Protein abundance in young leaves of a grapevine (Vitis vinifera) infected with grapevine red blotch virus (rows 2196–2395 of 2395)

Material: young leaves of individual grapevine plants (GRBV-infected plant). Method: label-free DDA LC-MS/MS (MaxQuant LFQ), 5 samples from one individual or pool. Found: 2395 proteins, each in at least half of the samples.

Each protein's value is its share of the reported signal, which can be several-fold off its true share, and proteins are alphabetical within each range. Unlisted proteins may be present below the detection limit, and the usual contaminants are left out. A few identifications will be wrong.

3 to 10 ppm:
symbol	protein_name
26N20_100	Ethanolamine-phosphate cytidylyltransferase
COI1	Coronatine insensitive 1
GolS4	Hexosyltransferase
rps12-A	Small ribosomal subunit protein uS12cz/uS12cy
VITISV_003752	FAD-binding PCMH-type domain-containing protein
VITISV_009566	Uncharacterized protein
VITISV_017244	Uncharacterized protein
VITISV_019563	Uncharacterized protein
VITISV_020275	Protein CDI
VITISV_027716	Ras-related protein RABC1
VITISV_029655	protein-serine/threonine phosphatase
VITISV_030762	GTPase Der
VITISV_032053	YTH domain-containing family protein
VITISV_033029	Uncharacterized protein
VITISV_040398	Type II peroxiredoxin 1
VITISV_041068	ABC transporter domain-containing protein
VIT_00s0187g00360	Phytocyanin domain-containing protein
VIT_00s0207g00240	Tetratricopeptide SHNi-TPR domain-containing protein
VIT_00s0252g00050	Uncharacterized protein
VIT_00s0333g00040	VOC domain-containing protein
VIT_00s0370g00060	AB hydrolase-1 domain-containing protein
VIT_00s0370g00090	Plus3 domain-containing protein
VIT_00s0510g00050	Peptidase A1 domain-containing protein
VIT_00s0533g00040	Uncharacterized protein
VIT_01s0011g02810	Protein crowded nuclei 1
VIT_01s0011g04140	PB1 domain-containing protein
VIT_01s0011g04990	Protein groES
VIT_01s0026g01660	alpha-amylase
VIT_02s0012g01790	SEC7 domain-containing protein
VIT_02s0025g01750	Cellulose synthase-like protein G3
VIT_02s0025g03150	Nucleoporin autopeptidase
VIT_02s0025g04840	Nudix hydrolase domain-containing protein
VIT_02s0033g00270	Isoflavone reductase-like
VIT_03s0038g02200	Peptidyl-prolyl cis-trans isomerase
VIT_03s0038g02430	Histone-binding protein RBBP4-like N-terminal domain-containing protein
VIT_03s0038g02440	HMA domain-containing protein
VIT_03s0038g02500	SKP1-like protein
VIT_03s0063g00050	Glycosyltransferase
VIT_03s0088g00630	Uncharacterized protein
VIT_03s0088g01170	Proline iminopeptidase
VIT_03s0091g01290	Glucose acyltransferase 2
VIT_04s0008g02640	Plastid lipid-associated protein/fibrillin conserved domain-containing protein
VIT_04s0008g03370	Transcriptional regulatory protein
VIT_04s0023g00370	C3H1-type domain-containing protein
VIT_04s0023g00780	Membrane-associated 30 kDa protein, chloroplastic
VIT_04s0023g01400	Protein phosphatase
VIT_04s0023g02810	Aldehyde dehydrogenase
VIT_04s0023g02990	Protein chaperone-like protein of POR1, chloroplastic
VIT_04s0044g01000	pectinesterase
VIT_05s0020g01080	Uncharacterized protein
VIT_05s0029g00350	Heat stress transcription factor A-5
VIT_05s0049g01770	Eukaryotic translation initiation factor isoform 4E
VIT_05s0077g00820	DUF7906 domain-containing protein
VIT_05s0077g02310	Uncharacterized protein
VIT_05s0094g00850	Phosphoinositide phosphatase SAC9
VIT_05s0136g00140	Protein kinase domain-containing protein
VIT_06s0004g02320	PTM/DIR17-like Tudor domain-containing protein
VIT_06s0004g03100	MLO-like protein
VIT_06s0004g03690	glutathione transferase
VIT_06s0004g03700	non-specific serine/threonine protein kinase
VIT_06s0004g04570	Actin
VIT_06s0004g06080	Protein NRT1/ PTR family 8.1
VIT_06s0009g02510	Proteasome-associated protein ECM29-like
VIT_06s0061g01170	AP-2 complex subunit alpha
VIT_06s0061g01300	Arogenate dehydratase
VIT_06s0080g01270	MBD domain-containing protein
VIT_07s0005g00730	Pectinesterase
VIT_07s0031g01740	ATP synthase 24 kDa subunit, mitochondrial
VIT_07s0031g02090	SH3 domain-containing protein
VIT_07s0104g00970	Histone H2A
VIT_07s0141g00040	protein-serine/threonine phosphatase
VIT_07s0141g00520	Carboxypeptidase
VIT_07s0141g00730	H15 domain-containing protein
VIT_08s0007g02960	PX domain-containing protein
VIT_08s0007g03440	AB hydrolase-1 domain-containing protein
VIT_08s0007g06830	Uncharacterized protein
VIT_08s0007g07010	60S ribosomal protein L21-1
VIT_08s0032g00100	SHSP domain-containing protein
VIT_08s0032g00530	UBA domain-containing protein
VIT_08s0058g00370	GYF domain-containing protein
VIT_09s0002g00880	RRM domain-containing protein
VIT_09s0002g06040	Monothiol glutaredoxin-S15, mitochondrial
VIT_09s0018g01600	Nudix hydrolase domain-containing protein
VIT_09s0054g00010	60S ribosomal protein L7-4
VIT_09s0054g01880	Ubiquitin-like domain-containing protein
VIT_10s0003g02740	GBF-interacting protein 1 N-terminal domain-containing protein
VIT_10s0003g04880	Ferredoxin--NADP reductase
VIT_10s0116g00590	Pectinesterase
VIT_11s0016g00700	RRM domain-containing protein
VIT_11s0016g01730	Uncharacterized protein
VIT_11s0016g05580	MBD domain-containing protein
VIT_12s0028g03370	Tryptophan--tRNA ligase, cytoplasmic
VIT_12s0028g03770	DNA-directed RNA polymerase subunit beta
VIT_12s0034g01080	3-isopropylmalate dehydrogenase
VIT_12s0055g01130	Protein phosphatase
VIT_12s0121g00230	Fibronectin type III-like domain-containing protein
VIT_12s0142g00330	Copper-transporting ATPase PAA1, chloroplastic
VIT_12s0142g00440	HVA22-like protein
VIT_13s0019g02000	PUM-HD domain-containing protein
VIT_13s0067g00450	Pleckstrin-likey domain-containing protein 1
VIT_13s0067g02560	GATA-type transcription activator N-terminal domain-containing protein
VIT_13s0175g00100	SUN domain-containing protein
VIT_14s0006g03040	Ubiquitin receptor RAD23
VIT_14s0006g03240	RCC1-like domain-containing protein
VIT_14s0066g00340	GHMP kinase N-terminal domain-containing protein
VIT_14s0068g00420	alpha-amylase
VIT_14s0068g01300	Aminotransferase class I/classII large domain-containing protein
VIT_14s0081g00700	Peptidyl-prolyl cis-trans isomerase
VIT_14s0171g00130	Ribulose-phosphate 3-epimerase
VIT_15s0021g02450	Elongation factor G, mitochondrial
VIT_15s0046g00360	Aspartyl protease family protein 2
VIT_15s0046g00740	Clu domain-containing protein
VIT_15s0046g02050	Uncharacterized protein
VIT_15s0046g03600	Short-chain dehydrogenase/reductase
VIT_15s0048g00220	MSP domain-containing protein
VIT_15s0048g00750	4-hydroxy-tetrahydrodipicolinate synthase
VIT_15s0048g02600	Starch synthase, chloroplastic/amyloplastic
VIT_16s0022g02070	Iron-binding zinc finger CDGSH type domain-containing protein
VIT_16s0022g02100	Embryo-specific protein ATS3B
VIT_16s0050g01460	J domain-containing protein
VIT_17s0000g00960	DEK-C domain-containing protein
VIT_17s0000g01170	Thylakoid lumenal 17.9 kDa protein, chloroplastic
VIT_17s0000g01270	Ubiquitin-like 1-activating enzyme E1A
VIT_17s0000g01520	60S ribosomal protein L17-2
VIT_17s0000g01780	Mitochondrial pyruvate carrier
VIT_17s0000g01850	S1 motif domain-containing protein
VIT_17s0000g04680	Peptidase S49 domain-containing protein
VIT_17s0053g01010	TFIIB-type domain-containing protein
VIT_17s0119g00350	3,4-dihydroxy-2-butanone kinase
VIT_18s0001g05530	Annexin
VIT_18s0001g08280	K Homology domain-containing protein
VIT_18s0076g00330	BZIP domain-containing protein
VIT_18s0089g01230	fructokinase
VIT_18s0122g00430	Chlorophyll a-b binding protein, chloroplastic
VIT_18s0122g01190	Uncharacterized protein
VIT_18s0166g00180	Glycine-rich RNA-binding protein RZ1A
VIT_19s0015g00230	Zinc transporter 2
VIT_19s0015g00920	Heterogeneous nuclear ribonucleoprotein 27C
VIT_19s0015g01790	WPP domain-interacting protein 1
VIT_19s0027g00380	Renalase
VIT_19s0085g01090	Uncharacterized protein
VIT_19s0085g01160	Membrane protein YuiD
VIT_19s0090g01300	t-SNARE coiled-coil homology domain-containing protein
VIT_19s0135g00100	60S ribosomal protein L18a

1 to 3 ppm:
symbol	protein_name
grip32	Putative ripening-related protein
LIP1	Lipoyl synthase, mitochondrial
VITISV_003952	Uncharacterized protein
VITISV_007014	Proton pump-interactor 1
VITISV_010071	Nucleoid-associated protein
VITISV_021416	Uncharacterized protein
VITISV_026200	Phosphoglycerate mutase-like protein 1
VITISV_036229	Serine aminopeptidase S33 domain-containing protein
VIT_00s0561g00030	U2 snRNP auxiliary factor large subunit
VIT_01s0011g01490	Protein kinase domain-containing protein
VIT_01s0026g01010	Histone deacetylase interacting domain-containing protein
VIT_01s0026g01970	RRM domain-containing protein
VIT_01s0146g00270	Delta(3,5)-Delta(2,4)-dienoyl-CoA isomerase, peroxisomal
VIT_01s0150g00640	Uncharacterized protein
VIT_02s0012g00310	Lon protease homolog 2, peroxisomal
VIT_02s0025g01170	NAB domain-containing protein
VIT_02s0025g01690	Uncharacterized protein
VIT_02s0025g02480	Protein kinase domain-containing protein
VIT_03s0038g04360	MPN domain-containing protein
VIT_03s0038g04560	40S ribosomal protein S25
VIT_03s0038g04750	UspA domain-containing protein
VIT_03s0110g00350	Tetraketide alpha-pyrone reductase 1
VIT_06s0004g00400	Lysine--tRNA ligase
VIT_06s0004g06040	Major facilitator superfamily (MFS) profile domain-containing protein
VIT_07s0005g00210	Thiamine pyrophosphokinase
VIT_07s0031g00650	Protein DCL, chloroplastic
VIT_07s0031g01770	VDE lipocalin domain-containing protein
VIT_07s0031g02950	Ammonium transporter
VIT_07s0104g00520	WPP domain-containing protein
VIT_07s0130g00220	Peroxidase
VIT_07s0141g00320	2Fe-2S ferredoxin-type domain-containing protein
VIT_08s0007g01460	Peptidylprolyl isomerase
VIT_08s0007g02800	Lysosomal Pro-X carboxypeptidase
VIT_08s0040g01630	Translin
VIT_08s0105g00460	Acyl-coenzyme A oxidase 4, peroxisomal
VIT_09s0002g04170	Malonate--CoA ligase
VIT_11s0016g03290	SKI-interacting protein SKIP SNW domain-containing protein
VIT_11s0037g00840	Clu domain-containing protein
VIT_11s0052g00400	Oligosaccharyltransferase complex subunit ostc
VIT_12s0055g00900	Uncharacterized protein
VIT_13s0156g00210	1,3-beta-glucan synthase
VIT_14s0066g00610	Titin-like
VIT_14s0066g00800	DUF1421 domain-containing protein
VIT_14s0068g00800	t-SNARE coiled-coil homology domain-containing protein
VIT_15s0046g02860	Riboflavin biosynthesis protein PYRD, chloroplastic
VIT_16s0100g00470	BAG family molecular chaperone regulator 1
VIT_17s0000g05720	Uncharacterized protein
VIT_18s0001g01830	NAD(+) kinase
VIT_18s0001g02600	S1 motif domain-containing protein
VIT_18s0001g09040	LIM zinc-binding domain-containing protein
VIT_19s0014g01410	Mannosyltransferase

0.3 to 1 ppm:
gene_name	protein
atpH	ATP synthase subunit c, chloroplastic
VITISV_030076	Uncharacterized protein
VIT_18s0001g13370	Uncharacterized protein
VIT_18s0076g00310	Eukaryotic translation initiation factor 5B
vpp2	Vacuolar pyrophosphatase